PF3D7_1032700 Uncharacterized protein, Plasmodium falciparum

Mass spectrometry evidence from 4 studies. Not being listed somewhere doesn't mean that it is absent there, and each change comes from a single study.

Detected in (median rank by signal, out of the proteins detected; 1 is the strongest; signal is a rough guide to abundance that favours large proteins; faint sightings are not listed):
- gametocytes | rank 770 of 4300 (1 study)
- cultured cells | rank 2000 of 3800 (2 studies, 2000 to 2100)
- asexual blood stage (Plasmodium falciparum with Homo sapiens) | rank 3600 of 5900 (1 study)

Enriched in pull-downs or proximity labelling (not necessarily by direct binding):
- BDP2-HA pull-down vs control beads [anti-HA pull-downs from nuclear extract of mixed-stage asexual Plasmodium falciparum 3D7 parasites]: 4.4x (n=4)